# Capryloylglycine

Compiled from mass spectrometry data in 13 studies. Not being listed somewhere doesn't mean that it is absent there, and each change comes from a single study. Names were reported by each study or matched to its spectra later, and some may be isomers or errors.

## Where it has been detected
- blood serum (Homo sapiens) — 3 studies
- blood serum (Mus musculus) — 2 studies
- IMR-90 cells (Homo sapiens) — 1 study
- blood plasma (Mus musculus) — 1 study
- urine (Mus musculus with Clostridium sporogenes) — 1 study
- liver (Mus musculus) — 1 study
- feces (Mus musculus) — 1 study
- extensor digitorum longus muscle (Mus musculus) — 1 study
- soleus muscle (Mus musculus) — 1 study
- urine (Rattus norvegicus) — 1 study
- cultured cells (Trypanosoma brucei brucei) — 1 study
- built environment surfaces (microbial community with Homo sapiens) — 1 study

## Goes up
- serum of adult humans; tuberculosis patients vs healthy controls: 2.8× (n=18)
- serum of adult humans; latent TB infection vs healthy controls: 3.1× (n=6)
- serum of female C57BL/6J mice bearing subcutaneous tumors; low-fiber purified diet vs chow, both with anti-PD-1: 1.6× (n=8)
- feces of female C57BL/6J mice bearing subcutaneous tumors; high-cellulose purified diet with 8% inulin vs low-fiber purified diet, both with anti-PD-1: 3.8× (n=6)
- urine of gnotobiotic mice; MCAD-/- vs MCAD+/+, both colonized with Clostridium sporogenes: 11× (n=11)
- urine of gnotobiotic mice; MCAD-/- vs MCAD+/+, both germ-free: 10× (n=14)